T-cell surface antigen CD2 (Cd2), Mus musculus [P08920]

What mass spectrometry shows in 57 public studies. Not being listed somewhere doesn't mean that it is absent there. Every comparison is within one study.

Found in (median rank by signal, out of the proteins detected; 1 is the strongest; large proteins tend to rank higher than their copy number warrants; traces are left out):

- induced regulatory T cells — #590 of 3800 (1 study)
- T-cell blasts — #940 of 4100 (1 study)
- lymph node T cells — #1300 of 7000 (1 study)
- liver-recruited macrophages — #1200 of 4600 (1 study)
- CD4+ T cells — #1500 of 6600 (8 studies, middle half 1100 to 1900)
- cytotoxic T cells — #1600 of 6600 (5 studies, 1300 to 1800)
- CD8+ T cells — #1800 of 6500 (14 studies, middle half 1400 to 2200)
- Th17 cells — #1300 of 3100 (1 study)
- T cells — #1800 of 5700 (2 studies, 1700 to 1800)
- naive CD8+ T cells — #1600 of 4700 (2 studies, 1100 to 2200)
- peritoneal exudate cells — #1900 of 4700 (1 study)
- natural killer cells — #2200 of 4600 (1 study)
- activated splenocytes — #2400 of 5000 (1 study)
- peritoneal mast cells — #2300 of 4700 (1 study)
- Th2 cells — #2900 of 7200 (2 studies, 1400 to 4300)
- alveolar macrophages — #2300 of 4000 (1 study)
- γδT17 cells — #3000 of 6100 (1 study)
- spleen — #3600 of 8200 (6 studies, 2400 to 5500)
- thymus — #3600 of 7900 (2 studies, 3400 to 3700)
- B cells — #3600 of 6000 (1 study)
- spleen B cells — #3600 of 5900 (2 studies, 3400 to 3800)

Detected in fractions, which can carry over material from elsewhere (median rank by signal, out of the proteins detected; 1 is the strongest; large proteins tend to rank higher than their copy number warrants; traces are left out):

- T-cell blasts, exosomes — #44 of 3100 (1 study)
- induced regulatory T cells, cell surface — #45 of 2400 (1 study)
- T-cell blasts, T-cell immunological synaptosomes — #64 of 3300 (1 study)
- cytotoxic T cells, extracellular vesicles — #130 of 1500 (1 study)

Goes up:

- primary B cells from mouse lymph nodes, activated in culture | rapamycin vs no rapamycin, both with anti-IgM + anti-CD40 + IL-4 | 2x (n=3)
- splenic CD23+ B cells from mice, purified and stimulated in vitro | TLR9 ligand added vs none, in wild-type B cells stimulated with anti-IgM and anti-CD40 | 3.1x (n=4)
- splenic CD23+ B cells from mice, purified and stimulated in vitro | TLR9 ligand added vs none, in Rock1 knockout B cells stimulated with anti-IgM and anti-CD40 | 3.4x (n=4)
- CD8+ T cells from mouse spleen expanded ex vivo | CpG ODN 1668 vs vehicle control | 1.7x (n=5)
- spleen of C57BL/6J mice | 4 weeks vs 1 week of age | 3.4x (n=10)

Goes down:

- primary B cells from mouse lymph nodes | activated vs naive | 2.5x (n=3)
- CD19+ B cells sorted from lymph nodes of adult C57BL/6 mice | LPS and IL-4 (24 h) vs naive | 2.1x (n=3)
- B cells purified from lymph nodes of adult C57BL/6 mice | anti-IgM (40 h) vs naive | 7.8x (n=3)
- B cells purified from lymph nodes of adult C57BL/6 mice | anti-IgM + anti-CD40 (40 h) vs naive | 6x (n=3)
- B cells purified from lymph nodes of adult C57BL/6 mice | anti-IgM + anti-CD40 + IL-4 (40 h) vs naive | 5.6x (n=3)
- B cells purified from lymph nodes of adult C57BL/6 mice | anti-IgM + IL-4 (40 h) vs naive | 8x (n=3)
- primary CD4+ T cells from mice transduced with an empty vector | CD3/CD28 activation for 48 h vs non-stimulated, empty vector | 1.8x (n=4)
- cell-surface proteins captured from mouse M1 myeloid leukemia cells | MARCH1 overexpression vs control vector | 4x (n=5)

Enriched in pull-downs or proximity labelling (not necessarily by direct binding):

- Strep-Tactin pull-downs from primary CD4+ T cells of mice | CD2-OST pull-down vs untagged wild-type control, non-stimulated | 1400x (n=3)
- Strep-Tactin pull-downs from primary CD4+ T cells of mice | CD2-OST pull-down vs untagged wild-type control, both after 5 min anti-CD2 stimulation | 1600x (n=3)
- streptavidin pull-downs of biotin-tagged proteins from OT-1 CD8+ T cells on DNA tension probe surfaces presenting pMHC N4 | lock-HRP conjugate vs unlinked lock and HRP mixture, on pMHC N4 probes | 3x (n=3)

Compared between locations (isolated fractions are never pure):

- Mus musculus T-cell blasts | TIS vs parental cell lysate | 47x higher (n=3)
- Mus musculus T-cell blasts | exosomes vs parental cell lysate | 96x higher (n=3)
- Mus musculus T-cell blasts | TIS vs parental cell lysate | 110x higher (n=3)
- Mus musculus T-cell blasts | exosomes vs parental cell lysate | 26x higher (n=3)
- Mus musculus T-cell blasts | CD8+ vs CD4+ T-cell blast lysate | 1.8x lower (n=3)
- Mus musculus | thymus vs spleen | 1.8x lower (n=3)